Polar metabolites detected in human plasma before COVID-19 diagnosis (HILIC, negative ion)

Plasma samples were drawn from biobank participants before they were diagnosed with COVID-19. Polar metabolites were profiled by untargeted HILIC LC-MS/MS in negative ionization mode.

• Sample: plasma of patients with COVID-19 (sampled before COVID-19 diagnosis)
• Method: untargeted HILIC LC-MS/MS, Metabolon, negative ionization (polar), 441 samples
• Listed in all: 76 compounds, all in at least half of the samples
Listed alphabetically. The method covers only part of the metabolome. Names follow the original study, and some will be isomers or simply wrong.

2,3-Dihydroxybutyric acid; 2-Aminoadipic acid: found in 374 of 441; 2-Hydroxy-4-(methylthio)butanoic acid; 2-Hydroxybutyric acid or 2-Hydroxyisobutyric acid; 2-Hydroxyisovaleric acid; 2-Hydroxyphenylacetic acid: found in 343 of 441; 2-Oxoadipic acid: found in 412 of 441; 2-Oxobutyric acid: found in 437 of 441; 2-Oxoglutaric acid; 3,4-Dihydroxybutyric acid: found in 440 of 441; 3-Hydroxy-3-methylglutaric acid; 3-Hydroxyadipic acid: found in 359 of 441; 3-Hydroxybutyric acid; 3-Hydroxyisobutyric acid: found in 436 of 441; 3-Methyladipic acid: found in 298 of 441; 3-Methylglutaconic acid; 4-Hydroxy-2-oxoglutaric acid: found in 437 of 441; Allantoin; alpha-Ketoglutaramate (tentative); Arabinose: found in 294 of 441; Arabitol or Xylitol; Arabonic acid or Xylonic acid; Ascorbic acid 2-sulfate: found in 439 of 441; Ascorbic acid 3-sulfate (tentative); chiro-Inositol: found in 254 of 441; Cholesterol sulfate; Citraconic acid or Glutaconic acid; Dihydroorotic acid: found in 440 of 441.
Erythronic acid (tentative); Ethylmalonic acid: found in 440 of 441; FA 7:1;DC (tentative): found in 431 of 441; Fructose; Fumaric acid: found in 437 of 441; Galactonic acid: found in 391 of 441; Gentisic acid: found in 402 of 441; Glucose; Glucuronic acid: found in 440 of 441; Glutaric acid: found in 430 of 441; Glyceric acid; Guanidoacetic acid: found in 440 of 441; Gulonic acid (tentative): found in 416 of 441; Hydantoin-5-propionic acid: found in 434 of 441; Hypotaurine: found in 439 of 441; Lactose: found in 229 of 441; Lyxonic acid: found in 434 of 441; Maleic acid: found in 426 of 441; Malonic acid; Maltose: found in 275 of 441; Mannitol or Sorbitol; Mannose; Methylmalonic acid: found in 411 of 441; Methylsuccinic acid: found in 435 of 441; myo-Inositol; N-Acetylasparagine: found in 432 of 441; N-Acetylaspartic acid: found in 422 of 441; N-Acetylcarnosine: found in 438 of 441.
N-Acetylglutamine; N-Acetylhistidine; N-Acetylserine; N-Acetylthreonine; N-Methyltaurine: found in 263 of 441; N2-Acetyllysine: found in 341 of 441; Orotic acid; Orotidine: found in 429 of 441; Pentonic acid (tentative): found in 391 of 441; PI 16:0/18:2: found in 435 of 441; Ribitol: found in 440 of 441; Ribonic acid; S-Methylcysteine sulfoxide: found in 440 of 441; Succinic acid; Succinoyltaurine: found in 429 of 441; Sucrose: found in 391 of 441; Threonic acid; Uracil: found in 398 of 441; Xanthine; Xylose: found in 265 of 441.

The detected compounds are mainly small organic acids, sugars and sugar alcohols, and acetylated amino acids, the usual polar content of plasma. They include TCA cycle intermediates such as succinate, fumarate and 2-oxoglutarate, and pyrimidine pathway intermediates such as dihydroorotate, orotate and orotidine. Dietary sugars such as sucrose, lactose and maltose were also detected.